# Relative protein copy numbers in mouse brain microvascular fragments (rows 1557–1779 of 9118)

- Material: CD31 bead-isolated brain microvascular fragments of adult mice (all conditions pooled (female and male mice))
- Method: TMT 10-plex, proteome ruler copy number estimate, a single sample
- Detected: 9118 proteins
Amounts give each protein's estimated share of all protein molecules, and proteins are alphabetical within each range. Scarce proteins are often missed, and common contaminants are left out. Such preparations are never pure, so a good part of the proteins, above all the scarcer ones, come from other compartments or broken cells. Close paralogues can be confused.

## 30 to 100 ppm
gene_name	description	annotated_in
2310022B05Rik	Uncharacterized protein C1orf198 homolog	cytoplasm
4930523C07Rik	RIKEN cDNA 4930523C07 gene	
Abcb9	ABC-type oligopeptide transporter ABCB9	lysosome
Abcd3	ATP-binding cassette sub-family D member 3	peroxisome
Acot7	Cytosolic acyl coenzyme A thioester hydrolase	cytoplasm and cytosol
Acsf2	Medium-chain acyl-CoA ligase ACSF2, mitochondrial	mitochondrion
Acsl6	Long-chain-fatty-acid--CoA ligase 6	mitochondrion and peroxisome
Ado	2-aminoethanethiol dioxygenase	
Adprs	ADP-ribosylhydrolase ARH3	nucleus and cytoplasm
Agpat4	1-acyl-sn-glycerol-3-phosphate acyltransferase delta	endoplasmic reticulum
Agpat5	1-acyl-sn-glycerol-3-phosphate acyltransferase epsilon	endoplasmic reticulum and nucleus
Alad	Delta-aminolevulinic acid dehydratase	cytoplasm and cytosol
Ankrd13a	Ankyrin repeat domain-containing protein 13A	cell membrane and late endosome
Ap3s1	AP-3 complex subunit sigma-1	Golgi and cytoplasmic vesicle membrane
Apeh	acylpeptide hydrolase	
Arhgef1	Rho guanine nucleotide exchange factor 1	cytoplasm and membrane
Arl13b	ADP-ribosylation factor-like protein 13B	cell projection and cilium membrane
Arl2	ADP-ribosylation factor-like protein 2	mitochondrion and cytoplasm
Atg3	Ubiquitin-like-conjugating enzyme ATG3	cytoplasm
Atic	Bifunctional purine biosynthesis protein ATIC	cytoplasm and cytosol
Bag5	BAG family molecular chaperone regulator 5	
Brk1	Protein BRICK1	cytoplasm and cytoskeleton
Ccdc141	Coiled-coil domain-containing protein 141	cytoplasm and cytoskeleton
Ccdc25	Coiled-coil domain-containing protein 25	cell membrane and endomembrane system
Cdc42ep4	Cdc42 effector protein 4	endomembrane system and cytoplasm
Cdh13	Cadherin-13	cell membrane and cytoplasm
Celf2	CUGBP, Elav-like family member 2	
Cert1	Ceramide transfer protein	cytoplasm and Golgi
Cgnl1	Cingulin-like protein 1	cell junction and tight junction
Chordc1	Cysteine and histidine-rich domain-containing protein 1	
Clcc1	Chloride channel CLIC-like protein 1	endoplasmic reticulum
Cnn3	Calponin-3	
Copg1	Coatomer subunit gamma-1	cytoplasm and cytosol
Cox7a2	Cytochrome c oxidase subunit 7A2, mitochondrial	mitochondrion
Crk	Adapter molecule crk	cytoplasm and cell membrane
Crkl	Crk-like protein	
Csde1	cold shock domain containing E1, RNA binding	
Cse1l	Exportin-2	cytoplasm and nucleus
Ctps2	CTP synthase 2	
Cyrib	CYFIP related Rac1 interactor B	
Dbt	Lipoamide acyltransferase component of branched-chain alpha-keto acid dehydrogenase complex, mitochondrial	mitochondrion
Dctn4	Dynactin subunit 4	cytoplasm and cytoskeleton
Denr	Density-regulated protein	cytoplasm
Dmd	dystrophin, muscular dystrophy	
Dnaaf10	Dynein axonemal assembly factor 10	dynein axonemal particle
Dnaja2	DnaJ homolog subfamily A member 2	membrane
Dpp3	Dipeptidyl peptidase 3	cytoplasm and cytosol
Eef1b	Elongation factor 1-beta	
Eif3d	Eukaryotic translation initiation factor 3 subunit D	cytoplasm
Eif3f	Eukaryotic translation initiation factor 3 subunit F	cytoplasm
Eif3k	Eukaryotic translation initiation factor 3 subunit K	nucleus and cytoplasm
Eif4g1	eukaryotic translation initiation factor 4, gamma 1	
Eif4g2	eukaryotic translation initiation factor 4, gamma 2	
Emc7	Endoplasmic reticulum membrane protein complex subunit 7	endoplasmic reticulum
Erg28	Ergosterol biosynthetic protein 28 homolog	endoplasmic reticulum
Erlin1	Erlin-1	endoplasmic reticulum
Ewsr1	Ewing sarcoma breakpoint region 1	
Exoc5	Exocyst complex component 5	cytoplasm and midbody
Exosc2	Exosome complex component RRP4	cytoplasm and nucleus
Fam162a	Protein FAM162A	mitochondrion
Fam3c	FAM3 metabolism regulating signaling molecule C	
Fbxo22	F-box only protein 22	cytoplasm and myofibril
Fcgr2b	Fc receptor, IgG, low affinity IIb	
Fkbp3	Peptidyl-prolyl cis-trans isomerase FKBP3	nucleus
Fkbp8	Peptidyl-prolyl cis-trans isomerase FKBP8	mitochondrion
Fmnl3	Formin-like protein 3	cytoplasm and cell membrane
Fth1	Ferritin heavy chain	cytoplasm and cytoplasmic vesicle
G3bp1	Ras GTPase-activating protein-binding protein 1	cytoplasm and cytosol
Gdpd1	Lysophospholipase D GDPD1	cytoplasm and membrane
Gimap4	GTPase IMAP family member 4	cytoplasm and cytosol
Gmps	GMP synthase [glutamine-hydrolyzing]	cytoplasm and cytosol
Golga7	Golgin subfamily A member 7	Golgi
Grap	GRB2-related adapter protein	membrane and synapse
Gsk3b	Glycogen synthase kinase-3 beta	cytoplasm and nucleus
Gss	Glutathione synthetase	
Gtf2f2	General transcription factor IIF subunit 2	nucleus
Gtf2i	general transcription factor II I	
Gulp1	PTB domain-containing engulfment adapter protein 1	cytoplasm
Hagh	hydroxyacyl glutathione hydrolase	
Hdac1	Histone deacetylase 1	nucleus
Hdlbp	Vigilin	cytoplasm and nucleus
Hibadh	3-hydroxyisobutyrate dehydrogenase, mitochondrial	mitochondrion
Hmgcl	Hydroxymethylglutaryl-CoA lyase, mitochondrial	mitochondrion and peroxisome
Hmox2	Heme oxygenase 2	microsome membrane and endoplasmic reticulum
Hpca	Neuron-specific calcium-binding protein hippocalcin	cytoplasm and cytosol
Hpf1	Histone PARylation factor 1	chromosome and nucleus
Hsd11b1	hydroxysteroid 11-beta dehydrogenase 1	
Hsd17b8	hydroxysteroid 17-beta dehydrogenase 8	
Ist1	IST1 homolog	cytoplasmic vesicle and cytoplasm
Jcad	Junctional cadherin 5-associated protein	cell junction and adherens junction
Kank2	KN motif and ankyrin repeat domain-containing protein 2	cytoplasm and mitochondrion
Kcnj10	ATP-sensitive inward rectifier potassium channel 10	membrane and basolateral cell membrane
Kpna3	Importin subunit alpha-4	cytoplasm and nucleus
Lactb2	Endoribonuclease LACTB2	mitochondrion
Lamp2	Lysosome-associated membrane glycoprotein 2	lysosome and endosome membrane
Lims2	LIM and senescent cell antigen-like-containing domain protein 2	cell junction and focal adhesion
Lipa	Lysosomal acid lipase/cholesteryl ester hydrolase	lysosome
Lmod1	leiomodin 1 (smooth muscle)	
Lonp1	Lon protease homolog, mitochondrial	mitochondrion
Lsamp	limbic system-associated membrane protein	
Map1lc3a	Microtubule-associated protein 1 light chain 3 alpha	endomembrane system and cytoplasmic vesicle
Mcu	Calcium uniporter protein, mitochondrial	mitochondrion
Metap2	Methionine aminopeptidase 2	cytoplasm
Mfap1b	microfibrillar-associated protein 1B	
Mgll	Monoglyceride lipase	cytoplasm and cytosol
Mical1	[F-actin]-monooxygenase MICAL1	cytoplasm and cytoskeleton
Mif	Macrophage migration inhibitory factor	secreted and cytoplasm
Mmut	Methylmalonyl-CoA mutase, mitochondrial	mitochondrion and cytoplasm
Mpv17	MpV17 mitochondrial inner membrane protein	
Mpzl1	Myelin protein zero-like protein 1	membrane
Mrpl27	Large ribosomal subunit protein bL27m	mitochondrion
Mrps36	mitochondrial ribosomal protein S36	
Mtch1	Mitochondrial carrier homolog 1	mitochondrion
Mvp	Major vault protein	cytoplasm and nucleus
Naca	Nascent polypeptide-associated complex subunit alpha, muscle-specific form	cytoplasm and nucleus
Naprt	Nicotinate phosphoribosyltransferase	cytoplasm and cytosol
Ncbp2	Nuclear cap-binding protein subunit 2	nucleus and cytoplasm
Ncdn	Neurochondrin	cytoplasm and cytosol
Ncs1	Neuronal calcium sensor 1	Golgi and postsynaptic density
Nomo1	BOS complex subunit NOMO1	endoplasmic reticulum
Nop56	Nucleolar protein 56	nucleus and nucleolus
Nop58	Nucleolar protein 58	nucleus and nucleolus
Npl	N-acetylneuraminate lyase	cytoplasm
Nqo1	NAD(P)H dehydrogenase [quinone] 1	cytoplasm and cytosol
Nt5c	5',3'-nucleotidase, cytosolic	
Nudt3	nudix hydrolase 3	
Numa1	nuclear mitotic apparatus protein 1	
Ogdh	2-oxoglutarate dehydrogenase complex component E1	mitochondrion and nucleus
Ostc	Oligosaccharyltransferase complex subunit OSTC	endoplasmic reticulum and membrane
Pacsin1	Protein kinase C and casein kinase substrate in neurons protein 1	cytoplasm and cell projection
Pald1	phosphatase domain containing, paladin 1	
Pank2	Pantothenate kinase 2, mitochondrial	cytoplasm and cytosol
Papss1	3'-phosphoadenosine 5'-phosphosulfate synthase 1	
Pcbp4	poly(rC) binding protein 4	
Pdcd6ip	Programmed cell death 6-interacting protein	cytoplasm and cytosol
Pde6d	Retinal rod rhodopsin-sensitive cGMP 3',5'-cyclic phosphodiesterase subunit delta	cytoplasm and cytosol
Pdia5	Protein disulfide-isomerase A5	endoplasmic reticulum
Pgls	6-phosphogluconolactonase	cytoplasm
Phc2	Polyhomeotic-like protein 2	nucleus
Pigk	GPI-anchor transamidase	endoplasmic reticulum
Pip4k2a	Phosphatidylinositol 5-phosphate 4-kinase type-2 alpha	cell membrane and nucleus
Pir	Pirin	nucleus and cytoplasm
Plod1	Procollagen-lysine,2-oxoglutarate 5-dioxygenase 1	rough endoplasmic reticulum membrane
Pmpca	Mitochondrial-processing peptidase subunit alpha	mitochondrion
Polr2c	DNA-directed RNA polymerase II subunit RPB3	nucleus
Ppie	Peptidyl-prolyl cis-trans isomerase E	nucleus
Ppme1	Protein phosphatase methylesterase 1	
Ppp2r5d	protein phosphatase 2, regulatory subunit B', delta	
Pqbp1	Polyglutamine-binding protein 1	nucleus and cytoplasmic granule
Prep	Prolyl endopeptidase	cytoplasm
Prkrip1	PRKR-interacting protein 1	nucleus and nucleolus
Psap	prosaposin	
Psat1	Phosphoserine aminotransferase	
Psmc4	26S proteasome regulatory subunit 6B	cytoplasm and nucleus
Psmd1	26S proteasome non-ATPase regulatory subunit 1	
Psmd14	26S proteasome non-ATPase regulatory subunit 14	
Ptpn1	Tyrosine-protein phosphatase non-receptor type 1	endoplasmic reticulum
Pxn	paxillin	
Rab24	Ras-related protein Rab-24	cytoplasm and cytosol
Rab4a	Ras-related protein Rab-4A	membrane and cytoplasm
Rab6b	Ras-related protein Rab-6B	Golgi and endoplasmic reticulum
Rbm22	Pre-mRNA-splicing factor RBM22	nucleus and cytoplasm
Rbm25	RNA-binding protein 25	nucleus and cytoplasm
Rbm39	RNA-binding protein 39	nucleus
Rcn1	Reticulocalbin-1	endoplasmic reticulum
Rplp0	Large ribosomal subunit protein uL10	nucleus and cytoplasm
Rplp1	Large ribosomal subunit protein P1	
Rwdd1	RWD domain-containing protein 1	
Scamp4	secretory carrier membrane protein 4	
Setd5	Histone-lysine N-methyltransferase SETD5	nucleus and chromosome
Sf3b1	splicing factor 3b, subunit 1	
Sf3b6	Splicing factor 3B subunit 6	nucleus
Sh3gl2	Endophilin-A1	cytoplasm and membrane
She	SH2 domain-containing adapter protein E	
Slc1a4	Neutral amino acid transporter A	membrane and melanosome
Slc22a8	Organic anion transporter 3	basolateral cell membrane
Slc31a1	solute carrier family 31, member 1	
Slc39a10	Zinc transporter ZIP10	cell membrane and apical cell membrane
Slc44a1	Choline transporter-like protein 1	cell membrane and mitochondrion
Slco1a4	Solute carrier organic anion transporter family member 1A4	cell membrane
Slco1c1	solute carrier organic anion transporter family, member 1c1	
Smu1	WD40 repeat-containing protein SMU1	cytoplasm and nucleus
Snap25	Synaptosomal-associated protein 25	cytoplasm and perinuclear region
Snrpc	U1 small nuclear ribonucleoprotein C	
Sntb2	Beta-2-syntrophin	membrane and cytoplasmic vesicle
Srrt	Serrate RNA effector molecule homolog	nucleus and nucleoplasm
St3gal6	Type 2 lactosamine alpha-2,3-sialyltransferase	Golgi
Stam	signal transducing adaptor molecule (SH3 domain and ITAM motif) 1	
Stat3	Signal transducer and activator of transcription 3	cytoplasm and nucleus
Stk24	Serine/threonine-protein kinase 24	cytoplasm and nucleus
Stk38	Serine/threonine-protein kinase 38	nucleus and cytoplasm
Stt3b	STT3, subunit of the oligosaccharyltransferase complex, homolog B (S. cerevisiae)	
Stxbp3	Syntaxin-binding protein 3	cytoplasm and cytosol
Sumo1	Small ubiquitin-related modifier 1	nucleus and cytoplasm
Surf4	Surfeit locus protein 4	endoplasmic reticulum and Golgi
Syn2	Synapsin-2	synapse
Tatdn1	Deoxyribonuclease TATDN1	nucleus
Tfam	transcription factor A, mitochondrial	
Them6	Protein THEM6	secreted
Timm17b	Mitochondrial import inner membrane translocase subunit Tim17-B	mitochondrion
Tmem201	Transmembrane protein 201	nucleus
Tmem65	Transmembrane protein 65	cell membrane and mitochondrion
Tmod3	Tropomodulin-3	cytoplasm and cytoskeleton
Tmppe	transmembrane protein with metallophosphoesterase domain	
Tpm3	tropomyosin 3, gamma	
Tprg1l	Tumor protein p63-regulated gene 1-like protein	cytoplasmic vesicle and secretory vesicle
Trappc4	Trafficking protein particle complex subunit 4	postsynaptic cell membrane and Golgi
Tsfm	Elongation factor Ts, mitochondrial	mitochondrion
Txnrd1	Thioredoxin reductase 1, cytoplasmic	cytoplasm
U2af2	U2 small nuclear ribonucleoprotein auxiliary factor (U2AF) 2	
Uba5	Ubiquitin-like modifier-activating enzyme 5	cytoplasm and nucleus
Ube2v2	Ubiquitin-conjugating enzyme E2 variant 2	
Ubl3	Ubiquitin-like protein 3	cell membrane
Unc119b	Protein unc-119 homolog B	cell projection and cilium
Uso1	General vesicular transport factor p115	cytoplasm and cytosol
Usp39	Ubiquitin carboxyl-terminal hydrolase 39	nucleus
Vars1	Valine--tRNA ligase	
Vps36	Vacuolar protein-sorting-associated protein 36	cytoplasm and endosome
Vrk1	Serine/threonine-protein kinase VRK1	nucleus and cytoplasm
Wdr37	WD repeat-containing protein 37	cytoplasm and nucleus
Wdr5	WD repeat-containing protein 5	nucleus
Yipf3	Protein YIPF3	cell membrane and Golgi
Zfp740	zinc finger protein 740	